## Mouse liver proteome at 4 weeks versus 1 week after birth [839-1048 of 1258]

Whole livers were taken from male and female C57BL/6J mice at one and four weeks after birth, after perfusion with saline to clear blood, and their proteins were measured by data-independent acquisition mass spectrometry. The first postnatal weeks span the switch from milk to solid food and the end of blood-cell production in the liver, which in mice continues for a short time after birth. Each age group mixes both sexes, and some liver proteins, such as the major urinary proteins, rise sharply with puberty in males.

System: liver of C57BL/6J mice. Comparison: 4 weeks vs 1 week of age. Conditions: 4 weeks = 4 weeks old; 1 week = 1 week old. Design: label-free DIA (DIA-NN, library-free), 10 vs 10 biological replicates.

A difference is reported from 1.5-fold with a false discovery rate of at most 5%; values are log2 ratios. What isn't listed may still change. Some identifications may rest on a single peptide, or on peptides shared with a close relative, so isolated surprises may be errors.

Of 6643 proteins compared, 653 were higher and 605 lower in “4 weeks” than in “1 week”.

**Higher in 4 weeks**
Cyp4a10 (Cytochrome P450 4A10): +0.9, 10/10 agree; Stbd1 (Starch-binding domain-containing protein 1): +0.9, 10/10 agree; Atg3 (Ubiquitin-like-conjugating enzyme ATG3): +0.9, 10/10 agree; Hibch (3-hydroxyisobutyryl-CoA hydrolase, mitochondrial): +0.9, 10/10 agree; Nampt (Nicotinamide phosphoribosyltransferase): +0.9, 10/10 agree; Znf865 (Zinc finger protein 865): +0.9, 8/8 agree; Prdx3 (Thioredoxin-dependent peroxide reductase, mitochondrial): +0.9, 10/10 agree; Gsta4 (Glutathione S-transferase A4): +0.9, 10/10 agree; Gldc (Glycine dehydrogenase (decarboxylating), mitochondrial): +0.9, 10/10 agree; Cyp51a1 (Lanosterol 14-alpha demethylase): +0.9, 10/10 agree; Pdha1 (Pyruvate dehydrogenase E1 component subunit alpha, somatic form, mitochondrial): +0.9, 10/10 agree; Pdhb (Pyruvate dehydrogenase E1 component subunit beta, mitochondrial): +0.9, 10/10 agree; Kiaa1671 (Uncharacterized protein KIAA1671): +0.9, 10/10 agree.
Synj2bp (Synaptojanin-2-binding protein): +0.9, 10/10 agree; Btd (Biotinidase): +0.9, 10/10 agree; Cd82 (CD82 antigen): +0.9, 10/10 agree; Acox3 (Peroxisomal acyl-coenzyme A oxidase 3): +0.9, 10/10 agree; Rgn (Regucalcin): +0.9, 10/10 agree; Sord (Sorbitol dehydrogenase): +0.9, 10/10 agree; Selenoo (Protein adenylyltransferase SelO, mitochondrial): +0.9, 10/10 agree; Pcyt2 (Ethanolamine-phosphate cytidylyltransferase): +0.9, 10/10 agree; Sult1d1 (Sulfotransferase 1 family member D1): +0.9, 10/10 agree; Ugt1a6b (UDP-glucuronosyltransferase): +0.9, 10/10 agree; Oxnad1 (Oxidoreductase NAD-binding domain-containing protein 1): +0.9, 10/10 agree; Aco1 (Cytoplasmic aconitate hydratase): +0.9, 10/10 agree; Myo6 (Unconventional myosin-VI): +0.9, 10/10 agree.
Atad5 (ATPase family AAA domain-containing protein 5): +0.9, 6/6 agree; Ddt (D-dopachrome decarboxylase): +0.9, 10/10 agree; Mtfp1 (Mitochondrial fission process protein 1): +0.9, 10/10 agree; Scrn3 (Secernin-3): +0.9, 10/10 agree; Spryd7 (SPRY domain-containing protein 7): +0.9, 10/10 agree; Pbld1 (Phenazine biosynthesis-like domain-containing protein 1): +0.9, 10/10 agree; Abcb11 (Bile salt export pump): +0.9, 10/10 agree; Cisd1 (CDGSH iron-sulfur domain-containing protein 1): +0.9, 10/10 agree; As3mt (Arsenite methyltransferase): +0.8, 10/10 agree; H2-K1 (H-2 class I histocompatibility antigen, K-B alpha chain): +0.8, 10/10 agree; Lypla1 (Acyl-protein thioesterase 1): +0.8, 10/10 agree; Cox6c (Cytochrome c oxidase subunit 6C): +0.8, 10/10 agree; Dnaja1 (DnaJ homolog subfamily A member 1): +0.8, 10/10 agree.
Urad (2-oxo-4-hydroxy-4-carboxy-5-ureidoimidazoline decarboxylase): +0.8, 10/10 agree; Sucla2 (Succinate--CoA ligase [ADP-forming] subunit beta, mitochondrial): +0.8, 10/10 agree; Sod1 (Superoxide dismutase [Cu-Zn]): +0.8, 10/10 agree; Cyp2d10 (Cytochrome P450 2D10): +0.8, 10/10 agree; Prpsap1 (Phosphoribosyl pyrophosphate synthase-associated protein 1): +0.8, 10/10 agree; Mthfd1 (C-1-tetrahydrofolate synthase, cytoplasmic): +0.8, 10/10 agree; S100a13 (Protein S100-A13): +0.8, 10/10 agree; Tigar (Fructose-2,6-bisphosphatase TIGAR): +0.8, 10/10 agree; Hmgcs1 (Hydroxymethylglutaryl-CoA synthase, cytoplasmic): +0.8, 9/10 agree; Pcdh1 (Protocadherin 1): +0.8, 10/10 agree; Aox3 (Aldehyde oxidase 3): +0.8, 10/10 agree; Gprin3 (G protein-regulated inducer of neurite outgrowth 3): +0.8, 10/10 agree; Sdhc (Succinate dehydrogenase cytochrome b560 subunit, mitochondrial): +0.8, 10/10 agree.
Aldh5a1 (Succinate-semialdehyde dehydrogenase, mitochondrial): +0.8, 10/10 agree; Ces1d (Carboxylesterase 1D): +0.8, 10/10 agree; Pura (Transcriptional activator protein Pur-alpha): +0.8, 10/10 agree; Ndufa4 (Cytochrome c oxidase subunit NDUFA4): +0.8, 10/10 agree; Cox4i1 (Cytochrome c oxidase subunit 4 isoform 1, mitochondrial): +0.8, 10/10 agree; Ptdss1 (Phosphatidylserine synthase 1): +0.8, 10/10 agree; Slc7a2 (Cationic amino acid transporter 2): +0.8, 10/10 agree; Sdha (Succinate dehydrogenase [ubiquinone] flavoprotein subunit, mitochondrial): +0.8, 10/10 agree; Mecr (Enoyl-[acyl-carrier-protein] reductase, mitochondrial): +0.8, 10/10 agree; Akr1d1 (Aldo-keto reductase family 1 member D1): +0.8, 10/10 agree; Clpp (ATP-dependent Clp protease proteolytic subunit, mitochondrial): +0.8, 10/10 agree; Coasy (Bifunctional coenzyme A synthase): +0.8, 10/10 agree; Gphn (Gephyrin): +0.8, 10/10 agree.
Sephs2 (Selenide, water dikinase 2): +0.8, 10/10 agree; Rtn4ip1 (NAD(P)H oxidoreductase RTN4IP1, mitochondrial): +0.8, 10/10 agree; Rapgef4 (Rap guanine nucleotide exchange factor 4): +0.8, 10/10 agree; Plvap (Plasmalemma vesicle-associated protein): +0.8, 10/10 agree; Cyb5r3 (NADH-cytochrome b5 reductase 3): +0.8, 10/10 agree; Crebzf (CREB/ATF bZIP transcription factor): +0.8, 10/10 agree; Mrpl27 (Large ribosomal subunit protein bL27m): +0.8, 9/9 agree; Fah (Fumarylacetoacetase): +0.8, 10/10 agree; Zfyve1 (Zinc finger FYVE domain-containing protein 1): +0.8, 10/10 agree; Sdhb (Succinate dehydrogenase [ubiquinone] iron-sulfur subunit, mitochondrial): +0.8, 10/10 agree; Ciapin1 (Anamorsin): +0.8, 10/10 agree; Uap1 (UDP-N-acetylhexosamine pyrophosphorylase): +0.8, 10/10 agree; Eva1a (Protein eva-1 homolog A): +0.8, 10/10 agree.
Gm5591 (Predicted gene 5591): +0.8, 10/10 agree; Ptprd (Receptor-type tyrosine-protein phosphatase delta): +0.8, 10/10 agree; Acaa1b (3-ketoacyl-CoA thiolase B, peroxisomal): +0.8, 10/10 agree; Rars2 (Probable arginine--tRNA ligase, mitochondrial): +0.8, 10/10 agree; Pdhx (Pyruvate dehydrogenase protein X component, mitochondrial): +0.8, 10/10 agree; Gatd3 (Glutamine amidotransferase-like class 1 domain-containing protein 3, mitochondrial): +0.8, 10/10 agree; Cd209g (CD209g antigen): +0.8, 10/10 agree; Cd300lg (CMRF35-like molecule 9): +0.8, 10/10 agree; Flad1 (FAD synthase): +0.8, 10/10 agree; Prps2 (Ribose-phosphate pyrophosphokinase 2): +0.8, 10/10 agree; Mtarc1 (Mitochondrial amidoxime-reducing component 1): +0.8, 10/10 agree; Coq5 (2-methoxy-6-polyprenyl-1,4-benzoquinol methylase, mitochondrial): +0.8, 10/10 agree; Anxa11 (Annexin A11): +0.8, 10/10 agree.
Gys2 (Glycogen [starch] synthase, liver): +0.8, 10/10 agree; Hacl1 (2-hydroxyacyl-CoA lyase 1): +0.8, 10/10 agree; Glrx5 (Glutaredoxin-related protein 5, mitochondrial): +0.8, 10/10 agree; Nsdhl (Sterol-4-alpha-carboxylate 3-dehydrogenase, decarboxylating): +0.8, 10/10 agree; Slc26a1 (Sulfate anion transporter 1): +0.8, 10/10 agree; Prelp (Prolargin): +0.8, 10/10 agree; Micos13 (MICOS complex subunit MIC13): +0.8, 10/10 agree; Aldh8a1 (2-aminomuconic semialdehyde dehydrogenase): +0.8, 10/10 agree; Mvp (Major vault protein): +0.8, 10/10 agree; Pdk2 ([Pyruvate dehydrogenase (acetyl-transferring)] kinase isozyme 2, mitochondrial): +0.8, 10/10 agree; Nubpl (Iron-sulfur cluster transfer protein NUBPL): +0.8, 10/10 agree; Prpsap2 (Phosphoribosyl pyrophosphate synthase-associated protein 2): +0.8, 10/10 agree; Lipt1 (Lipoyl amidotransferase LIPT1, mitochondrial): +0.8, 10/10 agree.
Cox6b1 (Cytochrome c oxidase subunit 6B1): +0.8, 10/10 agree.

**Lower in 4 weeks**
Pigu (GPI-anchor transamidase component PIGU): -0.8, 8/8 agree; Impa2 (Inositol monophosphatase 2): -0.8, 5/5 agree; Itgb3 (Integrin beta-3): -0.8, 10/10 agree; Aga (N(4)-(beta-N-acetylglucosaminyl)-L-asparaginase): -0.8, 10/10 agree; Kng1 (Kininogen-1): -0.8, 10/10 agree; Pgam5 (Serine/threonine-protein phosphatase PGAM5, mitochondrial): -0.8, 10/10 agree; Dab2 (Disabled homolog 2): -0.8, 10/10 agree; Mpp1 (55 kDa erythrocyte membrane protein): -0.8, 10/10 agree; Fus (RNA-binding protein FUS): -0.8, 10/10 agree; Adprs (ADP-ribosylhydrolase ARH3): -0.8, 10/10 agree; Plekho2 (Pleckstrin homology domain-containing family O member 2): -0.8, 10/10 agree; Rfc4 (Replication factor C subunit 4): -0.8, 10/10 agree; Eny2 (Transcription and mRNA export factor ENY2): -0.8, 10/10 agree; Rbbp7 (Histone-binding protein RBBP7): -0.8, 10/10 agree; Kyat3 (Kynurenine--oxoglutarate transaminase 3): -0.8, 10/10 agree; Hp (Haptoglobin): -0.8, 10/10 agree; Q8WUR0 (Protein C19orf12 homolog): -0.8, 10/10 agree; Itgav (Integrin alpha-V): -0.8, 10/10 agree; Adnp (Activity-dependent neuroprotector homeobox protein): -0.8, 10/10 agree; Fto (Alpha-ketoglutarate-dependent dioxygenase FTO): -0.8, 10/10 agree; Vrk1 (Serine/threonine-protein kinase VRK1): -0.8, 10/10 agree; Pspc1 (Paraspeckle component 1): -0.8, 10/10 agree; Tpp1 (Tripeptidyl-peptidase 1): -0.8, 10/10 agree; Enpp3 (Ectonucleotide pyrophosphatase/phosphodiesterase family member 3): -0.8, 9/9 agree; Xpo4 (Exportin-4): -0.8, 10/10 agree; G6pdx (Glucose-6-phosphate 1-dehydrogenase X): -0.8, 10/10 agree; Col1a1 (Collagen alpha-1(I) chain): -0.8, 10/10 agree; Pde2a (cGMP-dependent 3',5'-cyclic phosphodiesterase): -0.8, 10/10 agree; Plod3 (Multifunctional procollagen lysine hydroxylase and glycosyltransferase LH3): -0.8, 10/10 agree.
Add3 (Gamma-adducin): -0.8, 10/10 agree; Psmb10 (Proteasome subunit beta type-10): -0.8, 10/10 agree; Hsd17b2 (Estradiol 17-beta-dehydrogenase 2): -0.8, 10/10 agree; Dusp28 (Dual specificity phosphatase 28): -0.8, 8/8 agree; Abcb9 (ABC-type oligopeptide transporter ABCB9): -0.8, 10/10 agree; Scamp2 (Secretory carrier-associated membrane protein 2): -0.8, 10/10 agree; Pars2 (Probable proline--tRNA ligase, mitochondrial): -0.8, 10/10 agree; Tpm4 (Tropomyosin alpha-4 chain): -0.8, 10/10 agree; Reep5 (Receptor expression-enhancing protein 5): -0.8, 10/10 agree; Hk3 (Hexokinase-3): -0.8, 10/10 agree; Nrbp1 (Nuclear receptor-binding protein): -0.8, 10/10 agree; Vkorc1 (Vitamin K epoxide reductase complex subunit 1): -0.7, 10/10 agree; Abhd5 (1-acylglycerol-3-phosphate O-acyltransferase ABHD5): -0.7, 10/10 agree; Cp (Ceruloplasmin): -0.7, 10/10 agree; Ppp3r1 (Calcineurin subunit B type 1): -0.7, 8/8 agree; Hmgb3 (High mobility group protein B3): -0.7, 10/10 agree; Baz1b (Tyrosine-protein kinase BAZ1B): -0.7, 10/10 agree; Itgb5 (Integrin beta-5): -0.7, 10/10 agree; Prune1 (Exopolyphosphatase PRUNE1): -0.7, 10/10 agree; Gk (Glycerol kinase): -0.7, 10/10 agree; Slc3a2 (Amino acid transporter heavy chain SLC3A2): -0.7, 10/10 agree; Capn2 (Calpain-2 catalytic subunit): -0.7, 10/10 agree; Snx18 (Sorting nexin-18): -0.7, 10/10 agree; Agps (Alkyldihydroxyacetonephosphate synthase, peroxisomal): -0.7, 10/10 agree; Rcn1 (Reticulocalbin-1): -0.7, 10/10 agree; Ambp (Protein AMBP): -0.7, 10/10 agree; Glb1 (Beta-galactosidase): -0.7, 10/10 agree; Bhmt2 (S-methylmethionine--homocysteine S-methyltransferase BHMT2): -0.7, 9/9 agree; Msl1 (Male-specific lethal 1 homolog): -0.7, 2/2 agree.
Mta1 (Metastasis-associated protein MTA1): -0.7, 9/9 agree; Rps6ka3 (Ribosomal protein S6 kinase alpha-3): -0.7, 10/10 agree; Gsn (Gelsolin): -0.7, 10/10 agree; Serpind1 (Heparin cofactor 2): -0.7, 10/10 agree; Ints1 (Integrator complex subunit 1): -0.7, 10/10 agree; Adam10 (Disintegrin and metalloproteinase domain-containing protein 10): -0.7, 10/10 agree; Raly (RNA-binding protein Raly): -0.7, 10/10 agree; Acat1 (Acetyl-CoA acetyltransferase, mitochondrial): -0.7, 10/10 agree; Mpp7 (MAGUK p55 subfamily member 7): -0.7, 10/10 agree; Lrpap1 (Alpha-2-macroglobulin receptor-associated protein): -0.7, 10/10 agree; Sin3a (Paired amphipathic helix protein Sin3a): -0.7, 10/10 agree; Coro1c (Coronin-1C): -0.7, 10/10 agree; Edem3 (ER degradation-enhancing alpha-mannosidase-like protein 3): -0.7, 9/9 agree; Fam114a1 (Protein Noxp20): -0.7, 10/10 agree; Atxn7l3b (Ataxin-7-like protein 3B): -0.7, 10/10 agree; Csrp1 (Cysteine and glycine-rich protein 1): -0.7, 9/10 agree; Rnaset2a/Rnaset2b (Ribonuclease T2-A): -0.7, 10/10 agree; Exog (Nuclease EXOG, mitochondrial): -0.7, 9/9 agree; Acap2 (Arf-GAP with coiled-coil, ANK repeat and PH domain-containing protein 2): -0.7, 10/10 agree; Arhgef7 (Rho guanine nucleotide exchange factor 7): -0.7, 10/10 agree; Pdxdc1 (Pyridoxal-dependent decarboxylase domain-containing protein 1): -0.7, 10/10 agree; Poglut3 (Protein O-glucosyltransferase 3): -0.7, 10/10 agree; Gm4952 (Glycine N-acyltransferase-like protein): -0.7, 10/10 agree; Pzp (Pregnancy zone protein): -0.7, 10/10 agree; Taok3 (Serine/threonine-protein kinase TAO3): -0.7, 10/10 agree; Elovl2 (Very long chain fatty acid elongase 2): -0.7, 9/10 agree; Tagln2 (Transgelin-2): -0.7, 10/10 agree; Dicer1 (Endoribonuclease Dicer): -0.7, 10/10 agree; Mapk3 (Mitogen-activated protein kinase 3): -0.7, 10/10 agree.
Foxk1 (Forkhead box protein K1): -0.7, 8/8 agree; Prmt1 (Protein arginine N-methyltransferase 1): -0.7, 10/10 agree; Nedd4 (E3 ubiquitin-protein ligase NEDD4): -0.7, 10/10 agree; Pofut1 (GDP-fucose protein O-fucosyltransferase 1): -0.7, 10/10 agree; Golim4 (Golgi integral membrane protein 4): -0.7, 10/10 agree; Vav2 (Guanine nucleotide exchange factor VAV2): -0.7, 10/10 agree; Sptlc2 (Serine palmitoyltransferase 2): -0.7, 10/10 agree; Thoc1 (THO complex subunit 1): -0.7, 10/10 agree; Sod3 (Extracellular superoxide dismutase [Cu-Zn]): -0.7, 10/10 agree; Abca8b (ABC-type organic anion transporter ABCA8B): -0.7, 10/10 agree; Fhod1 (FH1/FH2 domain-containing protein 1): -0.7, 10/10 agree; Qki (KH domain-containing RNA-binding protein QKI): -0.7, 10/10 agree; Kdm3b (Lysine-specific demethylase 3B): -0.7, 8/8 agree; Ilf3 (Interleukin enhancer-binding factor 3): -0.7, 10/10 agree; Gatad2b (Transcriptional repressor p66-beta): -0.7, 10/10 agree; Man2b1 (Lysosomal alpha-mannosidase): -0.7, 10/10 agree; Rpa2 (Replication protein A 32 kDa subunit): -0.7, 9/9 agree; Nup43 (Nucleoporin Nup43): -0.7, 10/10 agree.